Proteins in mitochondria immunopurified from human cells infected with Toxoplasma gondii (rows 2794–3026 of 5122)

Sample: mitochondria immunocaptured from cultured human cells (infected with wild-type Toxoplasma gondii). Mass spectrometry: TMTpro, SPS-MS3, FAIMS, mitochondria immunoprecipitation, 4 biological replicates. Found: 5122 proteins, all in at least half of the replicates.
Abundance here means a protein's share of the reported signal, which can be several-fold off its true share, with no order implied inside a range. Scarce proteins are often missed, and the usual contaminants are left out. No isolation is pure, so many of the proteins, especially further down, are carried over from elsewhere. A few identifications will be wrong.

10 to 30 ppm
ACAD10 (Acyl-CoA dehydrogenase family member 10) [Q6JQN1] from Homo sapiens
ACTR2 (Actin-related protein 2) [P61160] from Homo sapiens | known location: cytoplasm and cytoskeleton
ADAM9 (Disintegrin and metalloproteinase domain-containing protein 9) [Q13443] from Homo sapiens | known location: cell membrane and secreted
ADNP (Activity-dependent neuroprotector homeobox protein) [Q9H2P0] from Homo sapiens | known location: nucleus and chromosome
ADPGK (ADP-dependent glucokinase) [Q9BRR6] from Homo sapiens | known location: secreted
AGPAT5 (1-acyl-sn-glycerol-3-phosphate acyltransferase epsilon) [Q9NUQ2] from Homo sapiens | known location: endoplasmic reticulum and nucleus
ALDOC (Fructose-bisphosphate aldolase C) [P09972] from Homo sapiens
ALKBH2 (DNA oxidative demethylase ALKBH2) [Q6NS38] from Homo sapiens | known location: nucleus and nucleolus
ANKHD1 (Ankyrin repeat and KH domain-containing protein 1) [Q8IWZ3] from Homo sapiens | known location: cytoplasm
ANXA1 (Annexin A1) [P04083] from Homo sapiens | known location: nucleus and cytoplasm
ATP6V1A (V-type proton ATPase catalytic subunit A) [P38606] from Homo sapiens | known location: cytoplasm and cytosol
ATP6V1G1 (V-type proton ATPase subunit G 1) [O75348] from Homo sapiens | known location: apical cell membrane
B3GALT6 (Beta-1,3-galactosyltransferase 6) [Q96L58] from Homo sapiens | known location: Golgi
BCAP29 (B-cell receptor-associated protein 29) [Q9UHQ4] from Homo sapiens | known location: endoplasmic reticulum
BCL7A (B-cell CLL/lymphoma 7 protein family member A) [Q4VC05] from Homo sapiens
BMP1 (Bone morphogenetic protein 1) [P13497] from Homo sapiens | known location: Golgi and secreted
BRD1 (Bromodomain-containing protein 1) [O95696] from Homo sapiens | known location: nucleus and chromosome
BUB3 (Mitotic checkpoint protein BUB3) [O43684] from Homo sapiens | known location: nucleus and chromosome
BZW1 (eIF5-mimic protein 2) [Q7L1Q6] from Homo sapiens
CD81 (CD81 antigen) [P60033] from Homo sapiens | known location: cell membrane and basolateral cell membrane
CDC27 (Cell division cycle protein 27 homolog) [P30260] from Homo sapiens | known location: nucleus and cytoplasm
CEBPZ (CCAAT/enhancer-binding protein zeta) [Q03701] from Homo sapiens | known location: nucleus
CENPT (Centromere protein T) [Q96BT3] from Homo sapiens | known location: nucleus and chromosome
CEP162 (Centrosomal protein of 162 kDa) [Q5TB80] from Homo sapiens | known location: cytoplasm and cytoskeleton
CIRBP (Cold-inducible RNA-binding protein) [Q14011] from Homo sapiens | known location: nucleus and nucleoplasm
CISD2 (CDGSH iron-sulfur domain-containing protein 2) [Q8N5K1] from Homo sapiens | known location: endoplasmic reticulum and mitochondrion
CLGN (Calmegin) [O14967] from Homo sapiens | known location: endoplasmic reticulum
CLUH (Clustered mitochondria protein homolog) [I3L2B0] from Homo sapiens
COL5A2 (Collagen alpha-2(V) chain) [P05997] from Homo sapiens | known location: secreted and extracellular space
CORO1B (Coronin-1B) [Q9BR76] from Homo sapiens | known location: cytoplasm and cytoskeleton
CSRP1 (Cysteine and glycine-rich protein 1) [P21291] from Homo sapiens | known location: nucleus
CSRP2 (Cysteine and glycine-rich protein 2) [Q16527] from Homo sapiens | known location: nucleus
CSTF2T (Cleavage stimulation factor subunit 2 tau variant) [Q9H0L4] from Homo sapiens | known location: nucleus
CTCF (Transcriptional repressor CTCF) [P49711] from Homo sapiens | known location: nucleus and nucleoplasm
CTPS1 (CTP synthase 1) [P17812] from Homo sapiens | known location: cytoplasm and cytosol
CUL3 (Cullin-3) [Q13618] from Homo sapiens | known location: nucleus and Golgi
DAB2 (Disabled homolog 2) [P98082] from Homo sapiens | known location: cytoplasm and cytoplasmic vesicle
DDA1 (DET1- and DDB1-associated protein 1) [Q9BW61] from Homo sapiens
DDB1 (DNA damage-binding protein 1) [Q16531] from Homo sapiens | known location: cytoplasm and nucleus
DHCR7 (7-dehydrocholesterol reductase) [Q9UBM7] from Homo sapiens | known location: endoplasmic reticulum
DHX16 (Pre-mRNA-splicing factor ATP-dependent RNA helicase DHX16) [O60231] from Homo sapiens | known location: nucleus and nucleoplasm
DHX29 (ATP-dependent RNA helicase DHX29) [Q7Z478] from Homo sapiens | known location: cytoplasm
DVL1/DVL1P1 (Segment polarity protein dishevelled homolog DVL-1) [O14640] from Homo sapiens | known location: cell membrane and cytoplasm
DYNC1LI2 (Cytoplasmic dynein 1 light intermediate chain 2) [O43237] from Homo sapiens | known location: cytoplasm and cytoskeleton
EBAG9 (Receptor-binding cancer antigen expressed on SiSo cells) [O00559] from Homo sapiens | known location: Golgi
EHBP1L1 (EH domain-binding protein 1-like protein 1) [Q8N3D4] from Homo sapiens | known location: endosome
EHHADH (Peroxisomal bifunctional enzyme) [Q08426] from Homo sapiens | known location: peroxisome
EIF5B (Eukaryotic translation initiation factor 5B) [O60841] from Homo sapiens | known location: cytoplasm
EME1 (Structure-specific endonuclease subunit EME1) [Q96AY2] from Homo sapiens | known location: nucleus and nucleolus
EPB41 (Protein 4.1) [P11171] from Homo sapiens | known location: cytoplasm and cytoskeleton
EPOP (Elongin BC and Polycomb repressive complex 2-associated protein) [A6NHQ4] from Homo sapiens | known location: nucleus and chromosome
ERCC3 (General transcription and DNA repair factor IIH helicase/translocase subunit XPB) [P19447] from Homo sapiens | known location: nucleus
ERI1 (3'-5' exoribonuclease 1) [Q8IV48] from Homo sapiens | known location: cytoplasm and nucleus
ERLEC1 (Endoplasmic reticulum lectin 1) [Q96DZ1] from Homo sapiens | known location: endoplasmic reticulum
FADS3 (Fatty acid desaturase 3) [Q9Y5Q0] from Homo sapiens | known location: endoplasmic reticulum
FAHD1 (Oxaloacetate tautomerase FAHD1, mitochondrial) [Q6P587] from Homo sapiens | known location: mitochondrion and cytoplasm
FAM120A (Constitutive coactivator of PPAR-gamma-like protein 1) [Q9NZB2] from Homo sapiens | known location: cytoplasm and cell membrane
FAM83H (Protein FAM83H) [Q6ZRV2] from Homo sapiens | known location: cytoplasm and cytoskeleton
FCF1 (rRNA-processing protein FCF1 homolog) [Q9Y324] from Homo sapiens | known location: nucleus and nucleolus
GAS2L3 (GAS2-like protein 3) [Q86XJ1] from Homo sapiens | known location: cytoplasm and cytoskeleton
GGT1/GGT3P/GGT2P (Glutathione hydrolase 1 proenzyme) [P19440] from Homo sapiens | known location: cell membrane
GNG12 (Guanine nucleotide-binding protein G(I)/G(S)/G(O) subunit gamma-12) [Q9UBI6] from Homo sapiens | known location: cell membrane
GNPTAB (N-acetylglucosamine-1-phosphotransferase subunits alpha/beta) [Q3T906] from Homo sapiens | known location: Golgi
GORAB (RAB6-interacting golgin) [Q5T7V8] from Homo sapiens | known location: cytoplasm and Golgi
GPAT3 (Glycerol-3-phosphate acyltransferase 3) [Q53EU6] from Homo sapiens | known location: endoplasmic reticulum
H1-0 (Histone H1.0) [P07305] from Homo sapiens | known location: nucleus and chromosome
HACD2 (Very-long-chain (3R)-3-hydroxyacyl-CoA dehydratase 2) [Q6Y1H2] from Homo sapiens | known location: endoplasmic reticulum
HDLBP (Vigilin) [Q00341] from Homo sapiens | known location: cytoplasm and nucleus
HEXIM2 (Protein HEXIM2) [Q96MH2] from Homo sapiens | known location: nucleus
HMG20B (SWI/SNF-related matrix-associated actin-dependent regulator of chromatin subfamily E member 1-related) [Q9P0W2] from Homo sapiens | known location: nucleus and chromosome
IARS1 (Isoleucine--tRNA ligase, cytoplasmic) [P41252] from Homo sapiens | known location: cytoplasm and cytosol
IDH1 (Isocitrate dehydrogenase [NADP] cytoplasmic) [O75874] from Homo sapiens | known location: cytoplasm and cytosol
ITFG1 (T-cell immunomodulatory protein) [Q8TB96] from Homo sapiens | known location: secreted and membrane
JRK (Jerky protein homolog) [O75564] from Homo sapiens | known location: nucleus
KANK2 (KN motif and ankyrin repeat domain-containing protein 2) [Q63ZY3] from Homo sapiens | known location: cytoplasm and mitochondrion
KIF4A (Chromosome-associated kinesin KIF4A) [O95239] from Homo sapiens | known location: nucleus and cytoplasm
KIRREL1 (Kin of IRRE-like protein 1) [Q96J84] from Homo sapiens | known location: cell membrane
KLF2 (Krueppel-like factor 2) [Q9Y5W3] from Homo sapiens | known location: nucleus
L1RE1 (LINE-1 retrotransposable element ORF1 protein) [Q9UN81] from Homo sapiens | known location: nucleus and nucleolus
LIMCH1 (LIM and calponin homology domains-containing protein 1) [Q9UPQ0] from Homo sapiens | known location: cytoplasm and cytoskeleton
LLPH (Protein LLP homolog) [Q9BRT6] from Homo sapiens | known location: nucleus and nucleolus
LNPEP (Leucyl-cystinyl aminopeptidase) [Q9UIQ6] from Homo sapiens | known location: cell membrane and secreted
MACIR (Macrophage immunometabolism regulator) [Q96GV9] from Homo sapiens | known location: cytoplasm and cell projection
MAP4 (Microtubule-associated protein 4) [P27816] from Homo sapiens | known location: cytoplasm and cytoskeleton
MCM2 (DNA replication licensing factor MCM2) [P49736] from Homo sapiens | known location: nucleus and chromosome
MCPH1 (Microcephalin) [Q8NEM0] from Homo sapiens | known location: cytoplasm and cytoskeleton
MCTP2 (Multiple C2 and transmembrane domain-containing protein 2) [Q6DN12] from Homo sapiens | known location: membrane
ME3 (NADP-dependent malic enzyme, mitochondrial) [Q16798] from Homo sapiens | known location: mitochondrion
MED10 (Mediator of RNA polymerase II transcription subunit 10) [Q9BTT4] from Homo sapiens | known location: nucleus
MED24 (Mediator of RNA polymerase II transcription subunit 24) [O75448] from Homo sapiens | known location: nucleus
METTL18 (Histidine protein methyltransferase 1 homolog) [O95568] from Homo sapiens | known location: cytoplasm and cytosol
MFAP1 (Microfibrillar-associated protein 1) [P55081] from Homo sapiens | known location: nucleus
MIIP (Migration and invasion-inhibitory protein) [Q5JXC2] from Homo sapiens
MPZL1 (Myelin protein zero-like protein 1) [O95297] from Homo sapiens | known location: membrane
MRM2 (rRNA methyltransferase 2, mitochondrial) [Q9UI43] from Homo sapiens | known location: mitochondrion
MRPS24 (Small ribosomal subunit protein uS3m) [Q96EL2] from Homo sapiens | known location: mitochondrion
MRTO4 (mRNA turnover protein 4 homolog) [Q9UKD2] from Homo sapiens | known location: nucleus and nucleolus
MSL1 (Male-specific lethal 1 homolog) [Q68DK7] from Homo sapiens | known location: nucleus and nucleoplasm
MTCL2 (Microtubule cross-linking factor 2) [O94964] from Homo sapiens | known location: cytoplasm and cytoskeleton
MTERF1 (Transcription termination factor 1, mitochondrial) [Q99551] from Homo sapiens | known location: mitochondrion
MXRA7 (Matrix-remodeling-associated protein 7) [P84157] from Homo sapiens | known location: membrane
MYCBP (c-Myc-binding protein) [Q99417] from Homo sapiens | known location: cytoplasm and nucleus
MYO1C (Unconventional myosin-Ic) [O00159] from Homo sapiens | known location: cytoplasm and nucleus
NCOR2 (Nuclear receptor corepressor 2) [Q9Y618] from Homo sapiens | known location: nucleus
NDUFA11 (NADH dehydrogenase [ubiquinone] 1 alpha subcomplex subunit 11) [Q86Y39] from Homo sapiens | known location: mitochondrion
NIPBL (Nipped-B-like protein) [Q6KC79] from Homo sapiens | known location: nucleus and chromosome
NLRX1 (NLR family member X1) [Q86UT6] from Homo sapiens | known location: mitochondrion
NOC3L (Nucleolar complex protein 3 homolog) [Q8WTT2] from Homo sapiens | known location: nucleus and nucleolus
NOP10 (H/ACA ribonucleoprotein complex subunit 3) [Q9NPE3] from Homo sapiens | known location: nucleus and nucleolus
NUP133 (Nuclear pore complex protein Nup133) [Q8WUM0] from Homo sapiens | known location: nucleus and nuclear pore complex
NUP62 (Nuclear pore glycoprotein p62) [P37198] from Homo sapiens | known location: nucleus and nuclear pore complex
NUP88 (Nuclear pore complex protein Nup88) [Q99567] from Homo sapiens | known location: nucleus and nuclear pore complex
NXT1 (NTF2-related export protein 1) [Q9UKK6] from Homo sapiens | known location: nucleus and cytoplasm
OBSL1 (Obscurin-like protein 1) [O75147] from Homo sapiens | known location: cytoplasm and cytoskeleton
OSBP (Oxysterol-binding protein 1) [P22059] from Homo sapiens | known location: cytoplasm and cytosol
PCSK9 (Proprotein convertase subtilisin/kexin type 9) [Q8NBP7] from Homo sapiens | known location: cytoplasm and secreted
PDK4 ([Pyruvate dehydrogenase (acetyl-transferring)] kinase isozyme 4, mitochondrial) [Q16654] from Homo sapiens | known location: mitochondrion
PDSS1 (All trans-polyprenyl-diphosphate synthase PDSS1) [Q5T2R2] from Homo sapiens | known location: mitochondrion
PECR (Peroxisomal trans-2-enoyl-CoA reductase) [Q9BY49] from Homo sapiens | known location: peroxisome
PEF1 (Peflin) [Q9UBV8] from Homo sapiens | known location: cytoplasm and endoplasmic reticulum
PHF3 (PHD finger protein 3) [Q92576] from Homo sapiens
PIN4 (Peptidyl-prolyl cis-trans isomerase NIMA-interacting 4) [Q9Y237] from Homo sapiens | known location: nucleus and nucleolus
POGLUT3 (Protein O-glucosyltransferase 3) [Q7Z4H8] from Homo sapiens | known location: endoplasmic reticulum
POLR2B (DNA-directed RNA polymerase II subunit RPB2) [P30876] from Homo sapiens | known location: nucleus
POLR2C (DNA-directed RNA polymerase II subunit RPB3) [P19387] from Homo sapiens | known location: nucleus
POP1 (Ribonucleases P/MRP protein subunit POP1) [Q99575] from Homo sapiens | known location: nucleus and nucleolus
PPDPF (Pancreatic progenitor cell differentiation and proliferation factor) [Q9H3Y8] from Homo sapiens
PPP2R2A (Serine/threonine-protein phosphatase 2A 55 kDa regulatory subunit B alpha isoform) [P63151] from Homo sapiens
PPP2R3C (Serine/threonine-protein phosphatase 2A regulatory subunit B'' subunit gamma) [Q969Q6] from Homo sapiens | known location: nucleus and cytoplasm
PREB (Guanine nucleotide-exchange factor SEC12) [Q9HCU5] from Homo sapiens | known location: endoplasmic reticulum and nucleus
PSMD4 (26S proteasome non-ATPase regulatory subunit 4) [P55036] from Homo sapiens
PSPC1 (Paraspeckle component 1) [Q8WXF1] from Homo sapiens | known location: nucleus and nucleolus
PVR (Poliovirus receptor) [P15151] from Homo sapiens | known location: cell membrane and secreted
RABL3 (Rab-like protein 3) [Q5HYI8] from Homo sapiens
RAD21 (Double-strand-break repair protein rad21 homolog) [O60216] from Homo sapiens | known location: nucleus and chromosome
RAD50 (DNA repair protein RAD50) [Q92878] from Homo sapiens | known location: nucleus and chromosome
RBM23 (Probable RNA-binding protein 23) [Q86U06] from Homo sapiens | known location: nucleus
RBM8A (RNA-binding protein 8A) [Q9Y5S9] from Homo sapiens | known location: nucleus and cytoplasm
RDH14 (Retinol dehydrogenase 14) [Q9HBH5] from Homo sapiens
RDX (Radixin) [P35241] from Homo sapiens | known location: cell membrane and cytoplasm
RPP30 (Ribonuclease P protein subunit p30) [P78346] from Homo sapiens | known location: nucleus and nucleolus
RREB1 (Ras-responsive element-binding protein 1) [Q92766] from Homo sapiens | known location: nucleus
SAP18 (Histone deacetylase complex subunit SAP18) [O00422] from Homo sapiens | known location: nucleus and cytoplasm
SEMA4C (Semaphorin-4C) [Q9C0C4] from Homo sapiens | known location: postsynaptic density membrane and cytoplasmic vesicle
SENP2 (Sentrin-specific protease 2) [Q9HC62] from Homo sapiens | known location: nucleus and nuclear pore complex
SEPTIN9 (Septin-9) [Q9UHD8] from Homo sapiens | known location: cytoplasm and cytoskeleton
SGPL1 (Sphingosine-1-phosphate lyase 1) [O95470] from Homo sapiens | known location: endoplasmic reticulum
SLC1A4 (Neutral amino acid transporter A) [P43007] from Homo sapiens | known location: membrane and melanosome
SLC25A20 (Mitochondrial carnitine/acylcarnitine carrier protein) [O43772] from Homo sapiens | known location: mitochondrion
SLC25A25 (Mitochondrial adenyl nucleotide antiporter SLC25A25) [Q6KCM7] from Homo sapiens | known location: mitochondrion
SLC25A46 (Mitochondrial outer membrane protein SLC25A46) [Q96AG3] from Homo sapiens | known location: mitochondrion
SNRPD1 (Small nuclear ribonucleoprotein Sm D1) [P62314] from Homo sapiens | known location: cytoplasm and cytosol
SRSF1 (Serine/arginine-rich splicing factor 1) [Q07955] from Homo sapiens | known location: cytoplasm and nucleus
SRSF6 (Serine/arginine-rich splicing factor 6) [Q13247] from Homo sapiens | known location: nucleus
STBD1 (Starch-binding domain-containing protein 1) [O95210] from Homo sapiens | known location: preautophagosomal structure membrane and endoplasmic reticulum
STRN (Striatin) [O43815] from Homo sapiens | known location: cytoplasm and membrane
STX7 (Syntaxin-7) [O15400] from Homo sapiens | known location: early endosome membrane
SUN1 (SUN domain-containing protein 1) [O94901] from Homo sapiens | known location: nucleus
SYF2 (Pre-mRNA-splicing factor SYF2) [O95926] from Homo sapiens | known location: nucleus
TAPBP (Tapasin) [O15533] from Homo sapiens | known location: endoplasmic reticulum
TECR (Very-long-chain enoyl-CoA reductase) [Q9NZ01] from Homo sapiens | known location: endoplasmic reticulum
TGGT1_202620 (Transmembrane protein) [S7UVJ3] from Toxoplasma gondii
TGGT1_202680 (Putative peptidase M16, alpha subunit) [A0A125YN38] from Toxoplasma gondii
TGGT1_203180 (Leucine rich repeat-containing protein) [S7UUV4] from Toxoplasma gondii
TGGT1_203290 (Uncharacterized protein) [S7UV87] from Toxoplasma gondii
TGGT1_205540 (ATP-dependent RNA helicase) [S7UV16] from Toxoplasma gondii
TGGT1_205558 (NAC domain-containing protein) [S7W330] from Toxoplasma gondii
TGGT1_206470 (Dihydrolipoyl dehydrogenase) [A0A125YH62] from Toxoplasma gondii
TGGT1_206590 (Calcium-dependent protein kinase 1) [S7W2U0] from Toxoplasma gondii
TGGT1_211040 (Protein transport protein Sec61 subunit beta) [A0A125YP58] from Toxoplasma gondii
TGGT1_218570 (Nin one binding (NOB1) Zn-ribbon family protein) [S7V1D5] from Toxoplasma gondii
TGGT1_219800 (Vacuolar proton pump subunit B) [A0A125YPJ0] from Toxoplasma gondii
TGGT1_220500 (UBX domain-containing protein) [S7UH77] from Toxoplasma gondii
TGGT1_220890 (Transmembrane protein) [A0A125YXQ8] from Toxoplasma gondii
TGGT1_222220 (Alveolin domain containing intermediate filament IMC7) [A0A125YVP0] from Toxoplasma gondii
TGGT1_223920 (Rhoptry neck protein RON3) [S7UWM8] from Toxoplasma gondii
TGGT1_223960 (Ubiquitin interaction motif family protein) [A0A125YXU7] from Toxoplasma gondii
TGGT1_227948 (Peptidase M16 inactive domain-containing protein) [S7W5W7] from Toxoplasma gondii
TGGT1_230520 (Peptidyl-prolyl cis-trans isomerase) [S7V2B3] from Toxoplasma gondii
TGGT1_232560 (Uncharacterized protein) [S7WBW3] from Toxoplasma gondii
TGGT1_233140 (Deoxyuridine 5'-triphosphate nucleotidohydrolase) [S7WJC8] from Toxoplasma gondii
TGGT1_236650 (RNA helicase) [A0A125YWJ5] from Toxoplasma gondii
TGGT1_239790 (Pescadillo homolog) [S7URT4] from Toxoplasma gondii
TGGT1_240850 (WD domain, G-beta repeat-containing protein) [S7W6X8] from Toxoplasma gondii
TGGT1_241240 (Transmembrane protein) [S7USD1] from Toxoplasma gondii
TGGT1_245670 (Pyruvate dehydrogenase E1 component subunit alpha) [S7V1R5] from Toxoplasma gondii
TGGT1_247520 (Transmembrane protein) [S7V1J0] from Toxoplasma gondii
TGGT1_248340 (GTP-binding nuclear protein) [S7V0L0] from Toxoplasma gondii
TGGT1_249250 (Ribosomal protein RPL35A) [A0A125YPQ6] from Toxoplasma gondii
TGGT1_260380 (Uncharacterized protein) [S7UYA9] from Toxoplasma gondii
TGGT1_260520 (Uncharacterized protein) [S7UYP6] from Toxoplasma gondii
TGGT1_263320 (Uncharacterized protein) [S7WDJ3] from Toxoplasma gondii
TGGT1_264430 (Uncharacterized protein) [S7VP50] from Toxoplasma gondii
TGGT1_264610 (RNA recognition motif-containing protein) [A0A125YIU3] from Toxoplasma gondii
TGGT1_266070 (Ribosomal protein RPL31) [A0A125YYY2] from Toxoplasma gondii
TGGT1_266970 (Ubiquitin-like domain-containing protein) [S7UHF3] from Toxoplasma gondii
TGGT1_273960 (Chaperonin GroS protein) [S7V3I2] from Toxoplasma gondii
TGGT1_285510 (CHCH domain-containing protein) [A0A125YUZ2] from Toxoplasma gondii
TGGT1_289690 (Glyceraldehyde-3-phosphate dehydrogenase) [S7UQ54] from Toxoplasma gondii
TGGT1_289970 (Uncharacterized protein) [S7UPY4] from Toxoplasma gondii
TGGT1_291930 (RNA recognition motif-containing protein) [S7W432] from Toxoplasma gondii
TGGT1_297430 (Chromatin target of PRMT1 protein C-terminal domain-containing protein) [S7UK03] from Toxoplasma gondii
TGGT1_300310 (26S proteasome regulatory subunit, S6a family AAA ATpase) [S7UGY0] from Toxoplasma gondii
TGGT1_301180 (SAG-related sequence SRS19F) [S7VPV0] from Toxoplasma gondii
TGGT1_312150 (Transmembrane protein) [S7UST7] from Toxoplasma gondii
TGGT1_314740 (PSP protein) [S7UMG6] from Toxoplasma gondii
TGGT1_316310 (Superoxide dismutase) [A0A125YQN9] from Toxoplasma gondii
TGGT1_318525 (Uncharacterized protein) [S7VT28] from Toxoplasma gondii
TGGT1_319920 (Dihydrolipoamide acetyltransferase component of pyruvate dehydrogenase complex) [S7UK76] from Toxoplasma gondii
THAP4 (Peroxynitrite isomerase THAP4) [Q8WY91] from Homo sapiens | known location: cytoplasm and nucleus
TM9SF1 (Transmembrane 9 superfamily member 1) [O15321] from Homo sapiens | known location: lysosome and cytoplasmic vesicle
TMEM115 (Transmembrane protein 115) [Q12893] from Homo sapiens | known location: Golgi
TOMM34 (Mitochondrial import receptor subunit TOM34) [Q15785] from Homo sapiens | known location: cytoplasm and mitochondrion
TPBG (Trophoblast glycoprotein) [Q13641] from Homo sapiens | known location: cell membrane
TPRN (Taperin) [Q4KMQ1] from Homo sapiens | known location: cell projection and stereocilium
TRABD2A (Metalloprotease TIKI1) [Q86V40] from Homo sapiens | known location: cell membrane
TRMO (tRNA (adenine(37)-N6)-methyltransferase) [Q9BU70] from Homo sapiens
UBE2I (SUMO-conjugating enzyme UBC9) [P63279] from Homo sapiens | known location: nucleus and cytoplasm
UBE2J1 (Ubiquitin-conjugating enzyme E2 J1) [Q9Y385] from Homo sapiens | known location: endoplasmic reticulum
UBE2M (NEDD8-conjugating enzyme Ubc12) [P61081] from Homo sapiens
UBN1 (Ubinuclein-1) [Q9NPG3] from Homo sapiens | known location: nucleus and nucleoplasm
UCHL5 (Ubiquitin carboxyl-terminal hydrolase isozyme L5) [Q9Y5K5] from Homo sapiens | known location: cytoplasm and nucleus
WDR18 (WD repeat-containing protein 18) [Q9BV38] from Homo sapiens | known location: nucleus and nucleolus
WDR75 (WD repeat-containing protein 75) [Q8IWA0] from Homo sapiens | known location: nucleus and nucleolus
YRDC (Threonylcarbamoyl-AMP synthase) [Q86U90] from Homo sapiens | known location: cytoplasm and mitochondrion
YY1AP1 (YY1-associated protein 1) [Q9H869] from Homo sapiens | known location: cytoplasm and nucleus
ZBTB40 (Zinc finger and BTB domain-containing protein 40) [Q9NUA8] from Homo sapiens | known location: nucleus
ZC2HC1A (Zinc finger C2HC domain-containing protein 1A) [Q96GY0] from Homo sapiens
ZIC2 (Zinc finger protein ZIC 2) [O95409] from Homo sapiens | known location: nucleus and cytoplasm
ZNF219 (Zinc finger protein 219) [Q9P2Y4] from Homo sapiens | known location: nucleus
ZNF532 (Zinc finger protein 532) [Q9HCE3] from Homo sapiens | known location: nucleus
ZNF589/ZNF300/ZNF630 (Zinc finger protein 589) [Q86UQ0] from Homo sapiens | known location: nucleus
ZNHIT6 (Box C/D snoRNA protein 1) [Q9NWK9] from Homo sapiens